## DUF2333 family protein (PP_0564), Pseudomonas putida [Q88QD0]

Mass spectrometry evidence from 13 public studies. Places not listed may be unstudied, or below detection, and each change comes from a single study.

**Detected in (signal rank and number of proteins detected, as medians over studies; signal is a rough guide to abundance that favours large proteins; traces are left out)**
* cultured cells: #480 of 2000 (13 studies, middle half 400 to 510)

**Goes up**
* Pseudomonas putida KT2440 wild-type strain cultures; acetate vs glucose as carbon source: 1.5× (n=3)

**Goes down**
* Pseudomonas putida KT2440 engineered strain 2595; 48 h vs 8 h in deepwell plates: 1.5× (n=3)
* Pseudomonas putida KT2440 CRISPRi strains engineered for isoprenol production; CRISPRi PP_0751+PP_1317 vs control strain: 1.7× (n=3)